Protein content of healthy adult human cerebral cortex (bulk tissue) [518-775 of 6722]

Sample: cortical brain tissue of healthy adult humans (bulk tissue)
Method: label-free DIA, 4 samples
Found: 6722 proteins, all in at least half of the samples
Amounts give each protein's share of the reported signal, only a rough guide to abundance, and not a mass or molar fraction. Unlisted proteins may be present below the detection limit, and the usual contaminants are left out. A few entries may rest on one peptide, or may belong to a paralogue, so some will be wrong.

| rank | gene name | protein name | share (ppm) | detected in |
| --- | --- | --- | --- | --- |
| 518 | RAB2A | Ras-related protein Rab-2A | 230 | 4/4 |
| 519 | HNRNPDL | Heterogeneous nuclear ribonucleoprotein D-like | 230 | 4/4 |
| 520 | APMAP | Adipocyte plasma membrane-associated protein | 230 | 4/4 |
| 521 | ENDOD1 | Endonuclease domain-containing 1 protein | 230 | 4/4 |
| 522 | NAP1L1 | Nucleosome assembly protein 1-like 1 | 230 | 4/4 |
| 523 | UBE2L3 | Ubiquitin-conjugating enzyme E2 L3 | 230 | 4/4 |
| 524 | GLOD4 | Glyoxalase domain-containing protein 4 | 230 | 4/4 |
| 525 | NDUFA9 | NADH dehydrogenase [ubiquinone] 1 alpha subcomplex subunit 9, mitochondrial | 220 | 4/4 |
| 526 | TXNL1 | Thioredoxin-like protein 1 | 220 | 4/4 |
| 527 | PYGM | Glycogen phosphorylase, muscle form | 220 | 4/4 |
| 528 | GNB4 | Guanine nucleotide-binding protein subunit beta-4 | 220 | 4/4 |
| 529 | CCT7 | T-complex protein 1 subunit eta | 220 | 4/4 |
| 530 | MAP4 | Microtubule-associated protein 4 | 220 | 4/4 |
| 531 | EZR | Ezrin | 220 | 4/4 |
| 532 | PLLP | Plasmolipin | 220 | 4/4 |
| 533 | TOM1L2 | TOM1-like protein 2 | 220 | 4/4 |
| 534 | SERPINA1 | Alpha-1-antitrypsin | 220 | 4/4 |
| 535 | RPL13 | Large ribosomal subunit protein eL13 | 220 | 4/4 |
| 536 | HNRNPU | Heterogeneous nuclear ribonucleoprotein U | 220 | 4/4 |
| 537 | CHL1 | Neural cell adhesion molecule L1-like protein | 220 | 4/4 |
| 538 | CD82 | CD82 antigen | 220 | 4/4 |
| 539 | PRKACA | cAMP-dependent protein kinase catalytic subunit alpha | 220 | 4/4 |
| 540 | SYN3 | Synapsin-3 | 220 | 4/4 |
| 541 | RPSA | Small ribosomal subunit protein uS2 | 220 | 4/4 |
| 542 | LMNB2 | Lamin-B2 | 220 | 4/4 |
| 543 | TMOD2 | Tropomodulin-2 | 220 | 4/4 |
| 544 | GMPR2 | GMP reductase 2 | 220 | 4/4 |
| 545 | SH3GL3 | Endophilin-A3 | 220 | 4/4 |
| 546 | RPS18 | Small ribosomal subunit protein uS13 | 220 | 4/4 |
| 547 | RPS9 | Small ribosomal subunit protein uS4 | 220 | 4/4 |
| 548 | NDUFA8 | NADH dehydrogenase [ubiquinone] 1 alpha subcomplex subunit 8 | 210 | 4/4 |
| 549 | FKBP4 | Peptidyl-prolyl cis-trans isomerase FKBP4 | 210 | 4/4 |
| 550 | HNRNPL | Heterogeneous nuclear ribonucleoprotein L | 210 | 4/4 |
| 551 | MATR3 | Matrin-3 | 210 | 4/4 |
| 552 | H2AX | Histone H2AX | 210 | 4/4 |
| 553 | ALCAM | CD166 antigen | 210 | 4/4 |
| 554 | PGRMC1 | Membrane-associated progesterone receptor component 1 | 210 | 4/4 |
| 555 | CADPS | Calcium-dependent secretion activator 1 | 210 | 4/4 |
| 556 | HNRNPC | Heterogeneous nuclear ribonucleoproteins C1/C2 | 210 | 4/4 |
| 557 | RPS7 | Small ribosomal subunit protein eS7 | 210 | 4/4 |
| 558 | NCKAP1 | Nck-associated protein 1 | 210 | 4/4 |
| 559 | DCTN6 | Dynactin subunit 6 | 210 | 4/4 |
| 560 | GSR | Glutathione reductase, mitochondrial | 210 | 4/4 |
| 561 | AKR7A2 | Aflatoxin B1 aldehyde reductase member 2 | 210 | 4/4 |
| 562 | KLC1 | Kinesin light chain 1 | 210 | 4/4 |
| 563 | KHSRP | Far upstream element-binding protein 2 | 210 | 4/4 |
| 564 | NME2 | Nucleoside diphosphate kinase B | 210 | 4/4 |
| 565 | PDXP | Chronophin | 210 | 4/4 |
| 566 | GNAS | Guanine nucleotide-binding protein G(s) subunit alpha isoforms XLas | 210 | 4/4 |
| 567 | SLC4A10 | Sodium-driven chloride bicarbonate exchanger | 210 | 4/4 |
| 568 | PLS3 | Plastin-3 | 210 | 4/4 |
| 569 | NPTX1 | Neuronal pentraxin-1 | 210 | 4/4 |
| 570 | MYDGF | Myeloid-derived growth factor | 210 | 4/4 |
| 571 | CDC42EP1 | Cdc42 effector protein 1 | 210 | 4/4 |
| 572 | PCBP2 | Poly(rC)-binding protein 2 | 210 | 4/4 |
| 573 | ALDH1A1 | Aldehyde dehydrogenase 1A1 | 210 | 4/4 |
| 574 | PTPA | Serine/threonine-protein phosphatase 2A activator | 200 | 4/4 |
| 575 | LANCL1 | Glutathione S-transferase LANCL1 | 200 | 4/4 |
| 576 | POTEI | POTE ankyrin domain family member I | 200 | 4/4 |
| 577 | PPA1 | Inorganic pyrophosphatase | 200 | 4/4 |
| 578 | KATNAL2 | Katanin p60 ATPase-containing subunit A-like 2 | 200 | 4/4 |
| 579 | ERP44 | Endoplasmic reticulum resident protein 44 | 200 | 4/4 |
| 580 | NDUFA7 | NADH dehydrogenase [ubiquinone] 1 alpha subcomplex subunit 7 | 200 | 4/4 |
| 581 | GNAI1 | Guanine nucleotide-binding protein G(i) subunit alpha-1 | 200 | 4/4 |
| 582 | CTTN | Src substrate cortactin | 200 | 4/4 |
| 583 | EPDR1 | Mammalian ependymin-related protein 1 | 200 | 4/4 |
| 584 | AHSA1 | Activator of 90 kDa heat shock protein ATPase homolog 1 | 200 | 4/4 |
| 585 | ADO | 2-aminoethanethiol dioxygenase | 200 | 4/4 |
| 586 | DNM2 | Dynamin-2 | 190 | 4/4 |
| 587 | PRKCSH | Glucosidase 2 subunit beta | 190 | 4/4 |
| 588 | STX1B | Syntaxin-1B | 190 | 4/4 |
| 589 | CORO2B | Coronin-2B | 190 | 4/4 |
| 590 | APPL1 | DCC-interacting protein 13-alpha | 190 | 4/4 |
| 591 | NCEH1 | Neutral cholesterol ester hydrolase 1 | 190 | 4/4 |
| 592 | XPNPEP1 | Xaa-Pro aminopeptidase 1 | 190 | 4/4 |
| 593 | TUBA8 | Tubulin alpha-8 chain | 190 | 4/4 |
| 594 | ACAA2 | 3-ketoacyl-CoA thiolase, mitochondrial | 190 | 4/4 |
| 595 | GDI2 | Rab GDP dissociation inhibitor beta | 190 | 4/4 |
| 596 | YWHAH | 14-3-3 protein eta | 190 | 4/4 |
| 597 | CCT2 | T-complex protein 1 subunit beta | 190 | 4/4 |
| 598 | LLGL1 | Lethal(2) giant larvae protein homolog 1 | 190 | 4/4 |
| 599 | KPNB1 | Importin subunit beta-1 | 190 | 4/4 |
| 600 | PON2 | Serum paraoxonase/arylesterase 2 | 190 | 4/4 |
| 601 | APLP1 | Amyloid beta precursor like protein 1 | 190 | 4/4 |
| 602 | ACSL6 | Long-chain-fatty-acid--CoA ligase 6 | 190 | 4/4 |
| 603 | DYNC1I2 | Cytoplasmic dynein 1 intermediate chain 2 | 190 | 4/4 |
| 604 | TUBAL3 | Tubulin alpha chain-like 3 | 190 | 4/4 |
| 605 | APP | Amyloid-beta precursor protein | 190 | 4/4 |
| 606 | DECR1 | 2,4-dienoyl-CoA reductase [(3E)-enoyl-CoA-producing], mitochondrial | 190 | 4/4 |
| 607 | PDXK | Pyridoxal kinase | 190 | 4/4 |
| 608 | CTBP1 | C-terminal-binding protein 1 | 190 | 4/4 |
| 609 | ILF3 | Interleukin enhancer-binding factor 3 | 190 | 4/4 |
| 610 | CRKL | Crk-like protein | 190 | 4/4 |
| 611 | FN3K | Fructosamine-3-kinase | 190 | 4/4 |
| 612 | ANLN | Anillin | 180 | 4/4 |
| 613 | IGHV3-15 | Immunoglobulin heavy variable 3-15 | 180 | 3/4 |
| 614 | RAP2B | Ras-related protein Rap-2b | 180 | 4/4 |
| 615 | AIFM1 | Apoptosis-inducing factor 1, mitochondrial | 180 | 4/4 |
| 616 | HADH | Hydroxyacyl-coenzyme A dehydrogenase, mitochondrial | 180 | 4/4 |
| 617 | COX5A | Cytochrome c oxidase subunit 5A, mitochondrial | 180 | 4/4 |
| 618 | SLC8A2 | Sodium/calcium exchanger 2 | 180 | 4/4 |
| 619 | ACTBL2 | Beta-actin-like protein 2 | 180 | 4/4 |
| 620 | FMNL2 | Formin-like protein 2 | 180 | 4/4 |
| 621 | PPP3CB | Serine/threonine-protein phosphatase 2B catalytic subunit beta isoform | 180 | 4/4 |
| 622 | PDIA6 | Protein disulfide-isomerase A6 | 180 | 4/4 |
| 623 | YWHAB | 14-3-3 protein beta/alpha | 180 | 4/4 |
| 624 | PPP3R1 | Calcineurin subunit B type 1 | 180 | 4/4 |
| 625 | PPP2R2A | Serine/threonine-protein phosphatase 2A 55 kDa regulatory subunit B alpha isoform | 180 | 4/4 |
| 626 | MACROH2A1 | Core histone macro-H2A.1 | 180 | 4/4 |
| 627 | CD38 | ADP-ribosyl cyclase/cyclic ADP-ribose hydrolase 1 | 180 | 4/4 |
| 628 | CYRIB | CYFIP-related Rac1 interactor B | 180 | 4/4 |
| 629 | ATL1 | Atlastin-1 | 180 | 4/4 |
| 630 | DYNC1LI2 | Cytoplasmic dynein 1 light intermediate chain 2 | 180 | 4/4 |
| 631 | FLNA | Filamin-A | 180 | 4/4 |
| 632 | RPS16 | Small ribosomal subunit protein uS9 | 180 | 4/4 |
| 633 | DNAJC6 | Auxilin | 180 | 4/4 |
| 634 | NDRG4 | Protein NDRG4 | 180 | 4/4 |
| 635 | SH3BGRL | Adapter SH3BGRL | 180 | 4/4 |
| 636 | PFKP | ATP-dependent 6-phosphofructokinase, platelet type | 170 | 4/4 |
| 637 | GSTP1 | Glutathione S-transferase P | 170 | 4/4 |
| 638 | CACNA2D1 | Voltage-dependent calcium channel subunit alpha-2/delta-1 | 170 | 4/4 |
| 639 | HEBP1 | Heme-binding protein 1 | 170 | 4/4 |
| 640 | CDH13 | Cadherin-13 | 170 | 4/4 |
| 641 | PSMC1 | 26S proteasome regulatory subunit 4 | 170 | 4/4 |
| 642 | ARRB1 | Beta-arrestin-1 | 170 | 4/4 |
| 643 | GPD2 | Glycerol-3-phosphate dehydrogenase, mitochondrial | 170 | 4/4 |
| 644 | RAD23B | UV excision repair protein RAD23 homolog B | 170 | 4/4 |
| 645 | MYO18A | Unconventional myosin-XVIIIa | 170 | 4/4 |
| 646 | ATCAY | Caytaxin | 170 | 4/4 |
| 647 | ATP6V1H | V-type proton ATPase subunit H | 170 | 4/4 |
| 648 | PREP | Prolyl endopeptidase | 170 | 4/4 |
| 649 | PPP1CC | Serine/threonine-protein phosphatase PP1-gamma catalytic subunit | 170 | 4/4 |
| 650 | PPP5C | Serine/threonine-protein phosphatase 5 | 170 | 4/4 |
| 651 | PSD3 | PH and SEC7 domain-containing protein 3 | 170 | 4/4 |
| 652 | DDB1 | DNA damage-binding protein 1 | 170 | 4/4 |
| 653 | CAP2 | Adenylyl cyclase-associated protein 2 | 170 | 4/4 |
| 654 | H2AZ1/H2AZ2 | Histone H2A.Z | 170 | 4/4 |
| 655 | MECR | Enoyl-[acyl-carrier-protein] reductase, mitochondrial | 170 | 4/4 |
| 656 | DDT | D-dopachrome decarboxylase | 170 | 4/4 |
| 657 | DTD1 | D-aminoacyl-tRNA deacylase 1 | 170 | 4/4 |
| 658 | DHX9 | ATP-dependent RNA helicase A | 170 | 4/4 |
| 659 | SUMO2 | Small ubiquitin-related modifier 2 | 170 | 4/4 |
| 660 | FKBP3 | Peptidyl-prolyl cis-trans isomerase FKBP3 | 170 | 4/4 |
| 661 | CRYM | Ketimine reductase mu-crystallin | 170 | 4/4 |
| 662 | PDHX | Pyruvate dehydrogenase protein X component, mitochondrial | 170 | 4/4 |
| 663 | CADM1 | Cell adhesion molecule 1 | 170 | 4/4 |
| 664 | PRKAR2A | cAMP-dependent protein kinase type II-alpha regulatory subunit | 170 | 4/4 |
| 665 | AKAP12 | A-kinase anchor protein 12 | 170 | 4/4 |
| 666 | ADAM22 | Disintegrin and metalloproteinase domain-containing protein 22 | 160 | 4/4 |
| 667 | SLC38A3 | Sodium-coupled neutral amino acid transporter 3 | 160 | 4/4 |
| 668 | AMER2 | APC membrane recruitment protein 2 | 160 | 4/4 |
| 669 | WARS1 | Tryptophan--tRNA ligase, cytoplasmic | 160 | 4/4 |
| 670 | GRIA2 | Glutamate receptor 2 | 160 | 4/4 |
| 671 | PAFAH1B3 | Platelet-activating factor acetylhydrolase IB subunit alpha1 | 160 | 4/4 |
| 672 | RPS3A | Small ribosomal subunit protein eS1 | 160 | 4/4 |
| 673 | DYNC1I1 | Cytoplasmic dynein 1 intermediate chain 1 | 160 | 4/4 |
| 674 | MAPK3 | Mitogen-activated protein kinase 3 | 160 | 4/4 |
| 675 | SNCB | Beta-synuclein | 160 | 4/4 |
| 676 | PGAM5 | Serine/threonine-protein phosphatase PGAM5, mitochondrial | 160 | 4/4 |
| 677 | HNRNPR | Heterogeneous nuclear ribonucleoprotein R | 160 | 4/4 |
| 678 | TOLLIP | Toll-interacting protein | 160 | 4/4 |
| 679 | ACYP2 | Acylphosphatase-2 | 160 | 4/4 |
| 680 | PHF24 | PHD finger protein 24 | 160 | 4/4 |
| 681 | PPP2CA | Serine/threonine-protein phosphatase 2A catalytic subunit alpha isoform | 160 | 4/4 |
| 682 | XRCC5 | X-ray repair cross-complementing protein 5 | 160 | 4/4 |
| 683 | NUCKS1 | Nuclear ubiquitous casein and cyclin-dependent kinase substrate 1 | 160 | 4/4 |
| 684 | CRYZ | Quinone oxidoreductase | 160 | 4/4 |
| 685 | YWHAQ | 14-3-3 protein theta | 160 | 4/4 |
| 686 | NDUFA4 | Cytochrome c oxidase subunit NDUFA4 | 160 | 4/4 |
| 687 | MPST | 3-mercaptopyruvate sulfurtransferase | 160 | 4/4 |
| 688 | OGDHL | 2-oxoglutarate dehydrogenase-like, mitochondrial | 160 | 4/4 |
| 689 | DNAJC5 | DnaJ homolog subfamily C member 5 | 160 | 4/4 |
| 690 | PHYHIP | Phytanoyl-CoA hydroxylase-interacting protein | 160 | 4/4 |
| 691 | RPS3 | Small ribosomal subunit protein uS3 | 160 | 4/4 |
| 692 | TRAP1 | Heat shock protein 75 kDa, mitochondrial | 160 | 4/4 |
| 693 | ACO1 | Cytoplasmic aconitate hydratase | 160 | 4/4 |
| 694 | EPB41L1 | Band 4.1-like protein 1 | 160 | 4/4 |
| 695 | GGT7 | Glutathione hydrolase 7 | 160 | 4/4 |
| 696 | SEPTIN9 | Septin-9 | 160 | 4/4 |
| 697 | GPD1L | Glycerol-3-phosphate dehydrogenase 1-like protein | 160 | 4/4 |
| 698 | FUS | RNA-binding protein FUS | 160 | 4/4 |
| 699 | LITAF | Lipopolysaccharide-induced tumor necrosis factor-alpha factor | 160 | 4/4 |
| 700 | HRAS | GTPase HRas | 160 | 4/4 |
| 701 | SGIP1 | SH3-containing GRB2-like protein 3-interacting protein 1 | 160 | 4/4 |
| 702 | ATP1B3 | Sodium/potassium-transporting ATPase subunit beta-3 | 160 | 4/4 |
| 703 | SDHB | Succinate dehydrogenase [ubiquinone] iron-sulfur subunit, mitochondrial | 150 | 4/4 |
| 704 | LINGO1 | Leucine-rich repeat and immunoglobulin-like domain-containing nogo receptor-interacting protein 1 | 150 | 4/4 |
| 705 | HBD | Hemoglobin subunit delta | 150 | 4/4 |
| 706 | EPHX1 | Epoxide hydrolase 1 | 150 | 4/4 |
| 707 | HSD17B12 | Very-long-chain 3-oxoacyl-CoA reductase | 150 | 4/4 |
| 708 | C11orf54 | Ester hydrolase C11orf54 | 150 | 4/4 |
| 709 | DNAJA2 | DnaJ homolog subfamily A member 2 | 150 | 4/4 |
| 710 | CRAT | Carnitine O-acetyltransferase | 150 | 4/4 |
| 711 | EIF3B | Eukaryotic translation initiation factor 3 subunit B | 150 | 4/4 |
| 712 | ADAM10 | Disintegrin and metalloproteinase domain-containing protein 10 | 150 | 4/4 |
| 713 | AKR1B1 | Aldo-keto reductase family 1 member B1 | 150 | 4/4 |
| 714 | MOBP | Myelin-associated oligodendrocyte basic protein | 150 | 4/4 |
| 715 | AGK | Acylglycerol kinase, mitochondrial | 150 | 4/4 |
| 716 | NARS1 | Asparagine--tRNA ligase, cytoplasmic | 150 | 4/4 |
| 717 | AFG3L2 | Mitochondrial inner membrane m-AAA protease component AFG3L2 | 150 | 4/4 |
| 718 | PFKL | ATP-dependent 6-phosphofructokinase, liver type | 150 | 4/4 |
| 719 | CD44 | CD44 antigen | 150 | 4/4 |
| 720 | SLC12A2 | Solute carrier family 12 member 2 | 150 | 4/4 |
| 721 | ANXA7 | Annexin A7 | 150 | 4/4 |
| 722 | DMTN | Dematin | 150 | 4/4 |
| 723 | GGCT | Gamma-glutamylcyclotransferase | 150 | 4/4 |
| 724 | ATP4A | Potassium-transporting ATPase alpha chain 1 | 150 | 4/4 |
| 725 | DCTN1 | Dynactin subunit 1 | 150 | 4/4 |
| 726 | NAXE | NAD(P)H-hydrate epimerase | 150 | 4/4 |
| 727 | LGI3 | Leucine-rich repeat LGI family member 3 | 150 | 4/4 |
| 728 | HGS | Hepatocyte growth factor-regulated tyrosine kinase substrate | 150 | 4/4 |
| 729 | DLG4 | Disks large homolog 4 | 150 | 4/4 |
| 730 | SARS1 | Serine--tRNA ligase, cytoplasmic | 150 | 4/4 |
| 731 | DIP2B | Disco-interacting protein 2 homolog B | 150 | 4/4 |
| 732 | SYNPO | Synaptopodin | 150 | 4/4 |
| 733 | ECH1 | Delta(3,5)-Delta(2,4)-dienoyl-CoA isomerase, mitochondrial | 140 | 4/4 |
| 734 | DDX17 | Probable ATP-dependent RNA helicase DDX17 | 140 | 4/4 |
| 735 | MGST3 | Glutathione S-transferase 3, mitochondrial | 140 | 4/4 |
| 736 | RPL31 | Large ribosomal subunit protein eL31 | 140 | 4/4 |
| 737 | GARS1 | Glycine--tRNA ligase | 140 | 4/4 |
| 738 | RPS20 | Small ribosomal subunit protein uS10 | 140 | 4/4 |
| 739 | ACADVL | Very long-chain specific acyl-CoA dehydrogenase, mitochondrial | 140 | 4/4 |
| 740 | DPP10 | Inactive dipeptidyl peptidase 10 | 140 | 4/4 |
| 741 | LAP3 | Cytosol aminopeptidase | 140 | 4/4 |
| 742 | TALDO1 | Transaldolase | 140 | 4/4 |
| 743 | CAPN1 | Calpain-1 catalytic subunit | 140 | 4/4 |
| 744 | CD200 | OX-2 membrane glycoprotein | 140 | 4/4 |
| 745 | NUDT3 | Diphosphoinositol polyphosphate phosphohydrolase 1 | 140 | 4/4 |
| 746 | HDGF | Hepatoma-derived growth factor | 140 | 4/4 |
| 747 | VPS26A | Vacuolar protein sorting-associated protein 26A | 140 | 4/4 |
| 748 | ADAM23 | Disintegrin and metalloproteinase domain-containing protein 23 | 140 | 4/4 |
| 749 | CCT5 | T-complex protein 1 subunit epsilon | 140 | 4/4 |
| 750 | PLXNA1 | Plexin-A1 | 140 | 4/4 |
| 751 | CMPK1 | UMP-CMP kinase | 140 | 4/4 |
| 752 | RPS25 | Small ribosomal subunit protein eS25 | 140 | 4/4 |
| 753 | TFG | Protein TFG | 140 | 4/4 |
| 754 | SH3GL1 | Endophilin-A2 | 140 | 4/4 |
| 755 | CCT8 | T-complex protein 1 subunit theta | 140 | 4/4 |
| 756 | NCDN | Neurochondrin | 140 | 4/4 |
| 757 | YWHAE | 14-3-3 protein epsilon | 140 | 4/4 |
| 758 | FGF12 | Fibroblast growth factor 12 | 140 | 4/4 |
| 759 | RAP2A | Ras-related protein Rap-2a | 140 | 4/4 |
| 760 | FAHD2A | Oxaloacetate tautomerase FAHD2A, mitochondrial | 140 | 4/4 |
| 761 | FYN | Tyrosine-protein kinase Fyn | 140 | 4/4 |
| 762 | GNA13 | Guanine nucleotide-binding protein subunit alpha-13 | 140 | 4/4 |
| 763 | CLIP2 | CAP-Gly domain-containing linker protein 2 | 130 | 4/4 |
| 764 | SNX3 | Sorting nexin-3 | 130 | 4/4 |
| 765 | CARNS1 | Carnosine synthase 1 | 130 | 4/4 |
| 766 | VPS35 | Vacuolar protein sorting-associated protein 35 | 130 | 4/4 |
| 767 | SLC6A17 | Sodium-dependent neutral amino acid transporter SLC6A17 | 130 | 4/4 |
| 768 | SPARCL1 | SPARC-like protein 1 | 130 | 4/4 |
| 769 | GPR37L1 | G-protein coupled receptor 37-like 1 | 130 | 4/4 |
| 770 | ETFB | Electron transfer flavoprotein subunit beta | 130 | 4/4 |
| 771 | MYO5A | Unconventional myosin-Va | 130 | 4/4 |
| 772 | CDC37 | Hsp90 co-chaperone Cdc37 | 130 | 4/4 |
| 773 | RAB5A | Ras-related protein Rab-5A | 130 | 4/4 |
| 774 | PARP1 | Poly [ADP-ribose] polymerase 1 | 130 | 4/4 |
| 775 | HNRNPUL2 | Heterogeneous nuclear ribonucleoprotein U-like protein 2 | 130 | 4/4 |